SEC63, Protein translocation protein SEC63 in Saccharomyces cerevisiae

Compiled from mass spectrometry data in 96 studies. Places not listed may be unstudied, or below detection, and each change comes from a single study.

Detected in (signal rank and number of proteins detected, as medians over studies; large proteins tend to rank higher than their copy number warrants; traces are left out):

  meiotic cells	rank 640 of 2600 (1 study)
  cultured cells	rank 700 of 3100 (77 studies, middle half 540 to 970)
  colonies	rank 1100 of 2500 (1 study)

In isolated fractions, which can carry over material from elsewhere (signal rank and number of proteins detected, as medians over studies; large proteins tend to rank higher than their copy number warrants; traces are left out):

  cultured cells, ER membranes, Elo3 immunoisolation	rank 23 of 2100 (1 study)
  cultured cells, vacuolar membrane	rank 27 of 2600 (1 study)
  cultured cells, ER membranes, Rtn1 immunoisolation	rank 32 of 1600 (1 study)
  cultured cells, 6,000 g pellet	rank 160 of 4000 (1 study)
  cultured cells, carbonate-washed membranes	rank 180 of 2900 (1 study)
  cultured cells, 3,000 g pellet	rank 230 of 3900 (1 study)
  cultured cells, 12,000 g pellet	rank 240 of 3600 (1 study)
  cultured cells, insoluble fraction	rank 230 of 3000 (2 studies, 210 to 250)
  cultured cells, 1,000 g pellet	rank 270 of 3900 (1 study)
  cultured cells, ribosomes	rank 200 of 1900 (1 study)
  cultured cells, vacuoles	rank 200 of 1600 (4 studies, 61 to 220)
  cultured cells, nucleus	rank 360 of 3400 (2 studies, 250 to 480)
  cultured cells, mitochondria	rank 530 of 2900 (4 studies, 160 to 780)
  cultured cells, crude membranes	rank 590 of 3500 (1 study)
  cultured cells, chromatin	rank 700 of 4300 (2 studies, 520 to 890)
  cultured cells, 24,000 g pellet	rank 690 of 3400 (1 study)

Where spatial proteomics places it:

  endoplasmic reticulum	yeast cells

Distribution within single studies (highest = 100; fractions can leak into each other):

  fractions of cultured cells: ER membranes, Rtn1 immunoisolation 100, carbonate-washed membranes 17, crude membranes 6, whole 3
  fractions of cultured cells: 6,000 g pellet 100, 3,000 g pellet 94, 1,000 g pellet 73, 12,000 g pellet 50, down to cytosol 1

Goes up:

  tunicamycin (4 h) vs untreated — wild-type Saccharomyces cerevisiae cells grown in SCD medium — 1.6x (n=4)
  8 mM DTT (2 h) vs untreated — whole-cell homogenate of Saccharomyces cerevisiae (strain SSY122) cells grown in SCD medium — 1.5x (n=3)
  2 ug/ml tunicamycin (3 h) vs untreated — whole-cell homogenate of Saccharomyces cerevisiae (strain SSY122) cells grown in SCD medium — 1.7x (n=3)

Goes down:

  Zeocin vs untreated, in wild-type cells — chromatin fraction of alpha-factor G1-arrested Saccharomyces cerevisiae cells — 1.5x (n=3)
  42 °C for 60 min vs 25 °C, Hsf1-depleted Msn2/4-deleted cells — Saccharomyces cerevisiae cells — 1.8x (n=3)
  desiccated and rehydrated soluble fraction vs total lysate — clarified lysate of Saccharomyces cerevisiae BY4742 cells from log-phase culture — 8.6x (n=3)

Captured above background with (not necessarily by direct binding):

  ALFA-tagged Lcb1 pull-down vs untagged control pull-down — anti-ALFA pull-downs from Saccharomyces cerevisiae cells — 5.3x (n=3)
  ALFA-tagged Lcb1 lacking transmembrane helix 1 pull-down vs untagged control pull-down — anti-ALFA pull-downs from Saccharomyces cerevisiae cells — 2.1x (n=3)
  intermembrane space APEX vs no APEX, wild type — streptavidin pull-downs of biotinylated proteins from isolated mitochondria of Saccharomyces cerevisiae — quantified only in WT IMS-APEX (n=4)

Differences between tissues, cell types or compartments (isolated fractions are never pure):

  Elo3-isolated ER membranes vs whole cell lysate — Saccharomyces cerevisiae cells expressing Elo3 bait grown in SCD complete medium — 32x higher (n=3)
  Rtn1-isolated ER membranes vs whole cell lysate — Saccharomyces cerevisiae cells expressing Rtn1 bait grown in SCD complete medium — 28x higher (n=3)